PSMD1 26S proteasome non-ATPase regulatory subunit 1, Gallus gallus

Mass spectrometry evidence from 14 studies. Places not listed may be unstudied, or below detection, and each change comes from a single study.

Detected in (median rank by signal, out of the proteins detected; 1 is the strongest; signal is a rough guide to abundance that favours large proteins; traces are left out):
- DT40 cells; no. 200 of 5100 (2 studies, 160 to 250)
- DF-1 cells; no. 240 of 2800 (1 study)
- bursa of Fabricius (Gallus gallus with Reticuloendotheliosis virus); no. 360 of 5600 (1 study)
- DF-1 cells (Gallus gallus with Infectious bursal disease virus); no. 300 of 2900 (1 study)
- midbrain; no. 440 of 5800 (1 study)
- embryonic fibroblasts; no. 310 of 2300 (1 study)
- brain; no. 650 of 6300 (1 study)
- chondrogenic micromass culture; no. 770 of 5900 (1 study)
- upper beak epithelium; no. 420 of 1500 (1 study)
- egg tooth; no. 430 of 1400 (1 study)
- breast muscle; no. 490 of 1300 (1 study)
- liver; no. 950 of 3300 (2 studies, 570 to 1300)
- skeletal muscle; no. 580 of 1000 (1 study)

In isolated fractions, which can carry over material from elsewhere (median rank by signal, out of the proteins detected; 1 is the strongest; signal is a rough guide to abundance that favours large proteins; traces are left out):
- pectoralis major muscle, sarcoplasmic reticulum; no. 470 of 1700 (1 study)
- DT40 cells, chromatin; no. 1200 of 5700 (1 study)

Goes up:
- day 6 vs day 1 of chondrogenic culture — chondrogenic micromass cultures from chicken embryonic limb bud chondroprogenitor cells — 1.5x (n=3)

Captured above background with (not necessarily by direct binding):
- anti-GFP pull-down of PCM1-GFP vs IgG control pull-down — pull-downs of centriolar satellites from sucrose gradient fractions of chicken DT40 cells expressing PCM1-GFP — quantified only in anti-GFP PCM1 (n=5)

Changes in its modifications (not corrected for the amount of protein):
- T273 phosphorylation (A0A1D5PI39): 4 h incubation at 37.8 °C vs diapause — chicken embryos (blastoderm) — 1.4x lower (n=3)